# braF (High-affinity branched-chain amino acid transport ATP-binding protein BraF) in Pseudomonas aeruginosa

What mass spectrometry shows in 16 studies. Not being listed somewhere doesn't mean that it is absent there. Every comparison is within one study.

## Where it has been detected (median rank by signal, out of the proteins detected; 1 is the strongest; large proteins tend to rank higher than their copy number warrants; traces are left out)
• cultured cells: rank 1200 of 2700 (14 studies, middle half 1000 to 1400)
• cultured cells (Pseudomonas aeruginosa with Pseudomonas phage WCHPA-P1): rank 1400 of 3400 (1 study)
• cultured cells (Pseudomonas aeruginosa with Pseudomonas phage phiKZ): rank 1900 of 3300 (1 study)
• intracellular in epithelial cells (Pseudomonas aeruginosa with Homo sapiens): rank 2400 of 4200 (1 study)

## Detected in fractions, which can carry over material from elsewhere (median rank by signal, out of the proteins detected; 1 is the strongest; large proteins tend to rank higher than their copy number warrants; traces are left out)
• cultured cells, membranes: rank 460 of 3600 (1 study)

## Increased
• nutrient-replete growth vs 48 h nitrogen starvation [Pseudomonas aeruginosa UCBPP-PA14 cells in MOPS minimal medium]: 1.7-fold (n=4)